**Tb11.v5.0480 (DNA-directed RNA polymerase, alpha subunit, putative) in Trypanosoma brucei [Tb11.v5.0480.1-p1]**

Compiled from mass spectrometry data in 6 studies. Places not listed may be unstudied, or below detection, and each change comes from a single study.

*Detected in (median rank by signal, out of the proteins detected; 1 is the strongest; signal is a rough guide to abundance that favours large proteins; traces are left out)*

- bloodstream form  #620 of 3900 (1 study)
- cultured cells  #920 of 3700 (4 studies, 420 to 1300)

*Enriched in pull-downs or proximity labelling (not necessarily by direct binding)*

- TbVPS23 pull-down vs untagged control pull-down — anti-GFP pull-downs from cryomilled Trypanosoma brucei cells — quantified only in TbVPS23 bait (n=2)